## Aprt Adenine phosphoribosyltransferase, Mus musculus (entries 1 to 227 of 454)

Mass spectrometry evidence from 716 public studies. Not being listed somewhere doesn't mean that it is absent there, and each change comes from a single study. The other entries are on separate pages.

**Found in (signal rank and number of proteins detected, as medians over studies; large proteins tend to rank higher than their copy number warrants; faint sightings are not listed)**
- mast cells  rank 100 of 6600 (1 study)
- Hepa 1-6 cells  rank 160 of 6100 (2 studies, 98 to 220)
- BV-2 cells  rank 180 of 6000 (5 studies, 120 to 450)
- alveolar macrophages  rank 180 of 4000 (1 study)
- IMG microglial cells  rank 300 of 7700 (2 studies, 180 to 420)
- macrophages  rank 260 of 5500 (2 studies, 140 to 380)
- Neuro-2a cells  rank 260 of 5200 (4 studies, 55 to 450)
- leukemia stem cells  rank 280 of 6100 (2 studies, 220 to 350)
- J774A.1 cells  rank 210 of 3200 (2 studies, 70 to 350)
- AML cells  rank 280 of 5600 (1 study)
- hepatoma cells  rank 350 of 8600 (1 study)
- Hoxb8-derived macrophages  rank 270 of 5100 (2 studies, 190 to 360)
- monocytic MDSCs  rank 160 of 1900 (1 study)
- intestinal epithelial cells  rank 330 of 7300 (1 study)
- BMA3.1A7 cells  rank 300 of 5500 (1 study)
- immortalized bone marrow-derived macrophages  rank 260 of 4300 (4 studies, 170 to 360)
- immortalized macrophages  rank 240 of 3400 (2 studies, 160 to 310)
- lens  rank 230 of 3100 (2 studies, 180 to 280)
- MutuDC cells  rank 340 of 6400 (1 study)
- C2C12 myoblasts  rank 180 of 1700 (1 study)
- LM3 cells  rank 330 of 5800 (1 study)
- blood myeloid cells  rank 340 of 6000 (1 study)
- lung adenocarcinoma cells  rank 340 of 5500 (1 study)
- pluripotent stem cells  rank 390 of 7000 (1 study)
- bone marrow neutrophils  rank 290 of 3700 (4 studies, 78 to 780)
- C2C12 cells  rank 370 of 6100 (2 studies, 330 to 400)
- RIL-175 cells  rank 210 of 1900 (1 study)
- GT1-7 cells  rank 300 of 3700 (1 study)
- neuroblastoma tumor  rank 440 of 8200 (2 studies, 410 to 480)
- γδT17 cells  rank 420 of 6100 (1 study)
- MPC3 cells  rank 270 of 2500 (1 study)
- preosteoclasts  rank 410 of 5600 (1 study)
- embryonic cerebral cortex  rank 440 of 6200 (2 studies, 390 to 490)
- iKras PDAC cells  rank 410 of 5100 (1 study)
- RAW264.7 cells  rank 350 of 3800 (6 studies, 160 to 650)
- retinal progenitor cells  rank 400 of 4700 (1 study)
- neural stem cells  rank 470 of 6000 (2 studies, 340 to 590)
- neocortex  rank 440 of 5100 (1 study)
- forearm bone  rank 490 of 6400 (1 study)
- MEF cells  rank 460 of 5100 (1 study)
- Hoxb8-derived neutrophils  rank 410 of 3900 (1 study)
- activated B cells  rank 600 of 7800 (2 studies, 590 to 620)
- Ba/F3 cells  rank 480 of 4900 (3 studies, 440 to 1200)
- AML12 cells  rank 440 of 4100 (3 studies, 250 to 790)
- cytotoxic T cells  rank 560 of 6600 (5 studies, 530 to 790)
- gastruloids  rank 500 of 5000 (1 study)
- bEnd.3 cells  rank 520 of 5300 (2 studies, 310 to 720)
- primary myoblasts  rank 500 of 5000 (2 studies, 110 to 900)
- spinal cord macrophages  rank 650 of 8400 (1 study)
- bone marrow-derived macrophages  rank 430 of 3600 (13 studies, middle half 240 to 770)
- pelvis  rank 560 of 6100 (1 study)
- CT26 cells  rank 340 of 2100 (1 study)
- cultured microglia  rank 620 of 7000 (1 study)
- spleen T cells  rank 430 of 3300 (1 study)
- small cell lung cancer cells  rank 570 of 5700 (1 study)
- Pfa1 cells  rank 480 of 4100 (1 study)
- T cells  rank 540 of 5100 (4 studies, 480 to 1200)
- hematopoietic progenitor cells  rank 620 of 6600 (1 study)
- tenocytes  rank 610 of 6200 (1 study)
- neural progenitor cells  rank 520 of 4600 (2 studies, 240 to 800)
- calvaria  rank 530 of 4600 (1 study)
- CLU177 cells  rank 500 of 4100 (1 study)
- NSC-34 cells  rank 620 of 6300 (1 study)
- embryonic stem cells  rank 550 of 4900 (26 studies, middle half 390 to 850)
- blastocyst  rank 510 of 4200 (5 studies, 420 to 790)
- stomach  rank 700 of 7700 (3 studies, 680 to 910)
- ML-1 cells  rank 670 of 7000 (1 study)
- fetal liver HSPCs  rank 490 of 3800 (1 study)
- activated splenocytes  rank 570 of 5000 (1 study)
- CD8+ T cells  rank 650 of 6500 (15 studies, middle half 440 to 1100)
- small intestine  rank 630 of 6000 (2 studies, 420 to 840)
- RAW264.7 cells (Mus musculus with Streptococcus suis)  rank 430 of 2800 (1 study)
- large intestine  rank 710 of 7300 (1 study)
- mammary tumor cells  rank 440 of 2800 (2 studies, 320 to 570)
- cortical cultures  rank 550 of 4200 (1 study)
- E0771 cells  rank 670 of 6000 (1 study)
- osteoclasts  rank 510 of 3400 (1 study)
- activated T cells  rank 420 of 2300 (1 study)
- Hoxb8 progenitor cells  rank 610 of 4800 (1 study)
- head  rank 710 of 5800 (1 study)
- nucleus pulposus  rank 610 of 4300 (1 study)
- oocytes and preimplantation embryos  rank 480 of 2600 (1 study)
- jejunum  rank 640 of 4500 (4 studies, 330 to 870)
- cortical cultures (Mus musculus with Human alphaherpesvirus 1)  rank 620 of 4100 (1 study)
- CD4+ T cells  rank 750 of 6100 (9 studies, middle half 530 to 920)
- 3T3-L1 adipocytes  rank 530 of 3000 (1 study)
- granulosa cells  rank 560 of 3200 (1 study)
- synovial fluid  rank 440 of 2000 (1 study)
- PMJ2-R cells  rank 200 of 370 (1 study)
- NIH-3T3 cells  rank 670 of 4300 (9 studies, middle half 380 to 1100)
- intestinal organoids  rank 690 of 4600 (3 studies, 310 to 880)
- hippocampal neurons  rank 880 of 7300 (2 studies)
- cardiac outflow tract  rank 820 of 6200 (1 study)
- intestine  rank 820 of 6000 (4 studies, 660 to 920)
- Th17 cells  rank 720 of 4600 (2 studies, 310 to 1100)
- marginal zone B cells  rank 740 of 4900 (1 study)
- anterior presomitic mesoderm  rank 920 of 7500 (1 study)
- intestinal crypts  rank 680 of 4100 (1 study)
- NCU10K cells  rank 640 of 3600 (1 study)
- splenic marginal zone B cells  rank 750 of 4900 (1 study)
- paw skin  rank 900 of 6900 (2 studies, 860 to 930)
- hepatocellular carcinoma tumor  rank 360 of 1100 (1 study)
- somites  rank 940 of 7500 (1 study)
- muscle stem cells  rank 850 of 5900 (2 studies, 430 to 1300)
- distal colon  rank 860 of 6000 (1 study)
- pancreatic cancer organoids  rank 800 of 5100 (1 study)
- proximal colon  rank 870 of 5900 (1 study)
- femur  rank 690 of 3700 (2 studies, 610 to 780)
- naive CD4+ T cells  rank 670 of 3500 (4 studies, 470 to 740)
- embryonic fibroblasts  rank 800 of 4800 (26 studies, middle half 460 to 1000)
- blood progenitor cells  rank 1100 of 8300 (1 study)
- cultured hippocampal neurons  rank 780 of 4400 (1 study)
- J774A.1 cells (Mus musculus with Mycobacterium smegmatis)  rank 230 of 390 (1 study)
- lung neutrophils  rank 750 of 4000 (2 studies, 710 to 780)
- blood basophils  rank 720 of 3700 (1 study)
- pancreatic cancer cells  rank 1000 of 7100 (1 study)
- fibroblasts  rank 960 of 6400 (2 studies, 570 to 1300)
- posterior presomitic mesoderm  rank 1000 of 7400 (1 study)
- lung fibroblasts  rank 1000 of 7100 (1 study)
- gonadal white adipocytes  rank 1100 of 7600 (1 study)
- skin fibroblasts  rank 900 of 5400 (1 study)
- bone marrow monocytes  rank 800 of 4100 (1 study)
- T-cell blasts  rank 800 of 4100 (1 study)
- cortical projection neurons  rank 480 of 1400 (1 study)
- preCFU-E bone marrow progenitors  rank 840 of 4400 (1 study)
- LLC cells  rank 950 of 5500 (1 study)
- N9 microglia  rank 1000 of 6300 (1 study)
- pancreatic epithelial cells  rank 950 of 5400 (1 study)
- spleen  rank 1000 of 6100 (13 studies, middle half 670 to 1400)
- lens fiber cells  rank 630 of 2300 (1 study)
- primary neurons  rank 1300 of 9200 (1 study)
- lung tumor-derived cells  rank 580 of 1800 (1 study)
- CGR8 cells  rank 1100 of 6000 (1 study)
- preMegE bone marrow progenitors  rank 890 of 4200 (1 study)
- saliva  rank 730 of 2700 (1 study)
- forepaw  rank 830 of 3500 (1 study)
- morula  rank 700 of 2400 (4 studies, 560 to 930)
- peripheral nerve  rank 770 of 2900 (1 study)
- soleus muscle  rank 920 of 4200 (7 studies, 690 to 2600)
- rectus femoris muscle  rank 760 of 2700 (1 study)
- ileum  rank 910 of 3800 (2 studies, 860 to 970)
- bone marrow  rank 980 of 4400 (4 studies, 350 to 1300)
- C2C12 myotubes  rank 900 of 3700 (4 studies, 280 to 1400)
- microglia  rank 1100 of 5200 (9 studies, middle half 920 to 1500)
- quadriceps muscle  rank 840 of 3100 (3 studies, 800 to 1000)
- Y1 cells  rank 880 of 3400 (1 study)
- embryonic heart ventricle  rank 340 of 500 (1 study)
- Th2 cells  rank 1300 of 7200 (2 studies)
- back skin  rank 930 of 3600 (1 study)
- pericytes  rank 1100 of 5000 (1 study)
- bone marrow-derived macrophages (Mus musculus with Mycobacterium avium)  rank 740 of 2100 (1 study)
- gonadal adipose tissue  rank 1300 of 6400 (1 study)
- triceps brachii muscle  rank 720 of 2000 (1 study)
- ovary  rank 1400 of 6900 (2 studies, 890 to 1800)
- liver-recruited macrophages  rank 1100 of 4600 (1 study)
- calvarial osteoblasts  rank 1200 of 4800 (1 study)
- reprogrammed hepatocytes  rank 1000 of 3800 (1 study)
- natural killer cells  rank 1100 of 4600 (2 studies, 520 to 1800)
- small intestine epithelium  rank 1100 of 4200 (2 studies, 1000 to 1200)
- thoracic aorta  rank 1500 of 7900 (1 study)
- blood plasma  rank 840 of 2400 (1 study)
- spermatocytes  rank 1400 of 7000 (1 study)
- astrocytes  rank 1400 of 6800 (2 studies, 670 to 2200)
- sciatic nerve  rank 1300 of 5500 (6 studies, 890 to 2000)
- 8-cell embryo  rank 860 of 2400 (3 studies, 760 to 1200)
- spleen B cells  rank 1400 of 5900 (2 studies, 1300 to 1400)
- Renca cells  rank 540 of 920 (1 study)
- splenic CD4+ T cells  rank 740 of 1700 (1 study)
- right atrium  rank 1300 of 5500 (2 studies, 800 to 1900)
- aortic root  rank 890 of 2400 (1 study)
- hypothalamus  rank 1500 of 6700 (4 studies, 940 to 2600)
- skeletal muscle  rank 1000 of 3300 (13 studies, middle half 870 to 1400)
- extensor digitorum longus muscle  rank 1100 of 3400 (2 studies, 850 to 1300)
- cecum  rank 1200 of 4200 (1 study)
- lung tumor  rank 1300 of 5000 (2 studies, 940 to 1700)
- LSK hematopoietic stem and progenitor cells  rank 720 of 1500 (1 study)
- thymus  rank 1600 of 7800 (3 studies, 1500 to 1700)
- bone marrow-derived dendritic cells  rank 990 of 2900 (2 studies, 880 to 1100)
- skin  rank 950 of 2600 (4 studies, 900 to 1300)
- cerebellum  rank 1500 of 6600 (5 studies, 1400 to 2900)
- renal proximal tubule cells  rank 860 of 2000 (1 study)
- left atrium  rank 1400 of 5300 (2 studies, 1000 to 1800)
- hippocampal slice culture  rank 800 of 1800 (1 study)
- subcutaneous white adipose tissue  rank 1500 of 6100 (3 studies, 1200 to 1800)
- colon  rank 1200 of 3400 (11 studies, middle half 980 to 1400)
- colon (Mus musculus with Citrobacter rodentium)  rank 1400 of 4700 (1 study)
- lineage-negative bone marrow cells  rank 1300 of 4000 (1 study)
- spinal cord stem cell cultures  rank 1400 of 4900 (1 study)
- mIMCD-3 cells  rank 1500 of 5100 (2 studies, 1100 to 1800)
- kidney  rank 1500 of 5200 (24 studies, middle half 1100 to 1800)
- kidney abscess (Mus musculus with Staphylococcus aureus)  rank 950 of 2100 (1 study)
- flexor digitorum brevis muscle  rank 850 of 1700 (1 study)
- bone marrow pro/pre-B cells  rank 1300 of 4200 (1 study)
- lung  rank 1600 of 6000 (16 studies, middle half 1100 to 2000)
- kidney medullary cells  rank 1400 of 4200 (1 study)
- aorta  rank 1300 of 4000 (4 studies, 730 to 1900)
- gastrocnemius muscle  rank 1200 of 3100 (6 studies, 840 to 2100)
- cortical neurons  rank 1500 of 5200 (8 studies, middle half 900 to 1800)
- pancreatic islets  rank 1600 of 5700 (6 studies, 1100 to 2600)
- reticulocytes  rank 970 of 2000 (1 study)
- liver  rank 1500 of 4800 (83 studies, middle half 1200 to 1900)
- cancer-associated fibroblasts  rank 1600 of 5500 (1 study)
- bone marrow-derived dendritic cells (Mus musculus with Murine coronavirus)  rank 1100 of 2600 (1 study)
- dorsal root ganglion  rank 2000 of 8800 (2 studies, 1900 to 2200)
- embryo head  rank 1900 of 7400 (1 study)
- testis  rank 1800 of 6600 (6 studies, 1600 to 3800)
- Pfa1 embryonic fibroblasts  rank 990 of 1900 (1 study)
- bone marrow inflammatory monocytes  rank 1900 of 6700 (1 study)
- tibialis anterior muscle  rank 1000 of 2000 (3 studies, 820 to 1600)
- pre-B cells  rank 1300 of 3000 (2 studies, 1200 to 1300)
- Paneth cells  rank 1600 of 4600 (1 study)
- B16 cells  rank 1700 of 5600 (1 study)
- colon crypt stem cells  rank 930 of 1600 (1 study)
- tear fluid  rank 840 of 1300 (2 studies, 650 to 1000)
- muscle satellite cells  rank 1200 of 2700 (1 study)
- midbrain  rank 1700 of 5100 (1 study)
- cochlea  rank 910 of 1500 (1 study)
- 2-cell embryo  rank 1200 of 2200 (1 study)
- tendon  rank 1500 of 3600 (1 study)
- medial prefrontal cortex  rank 1200 of 2400 (1 study)
- heart  rank 1700 of 4500 (19 studies, middle half 1300 to 2200)
- cortical neurons (Mus musculus with West Nile virus)  rank 1800 of 4800 (1 study)
- lymph node T cells  rank 2100 of 7000 (1 study)
- splenic red pulp macrophages  rank 2000 of 6400 (1 study)
- cerebral cortex  rank 2100 of 6500 (10 studies, middle half 1600 to 2800)
- gastric epithelial cells  rank 1700 of 4400 (1 study)
- naive CD8+ T cells  rank 1800 of 4700 (2 studies, 1600 to 2000)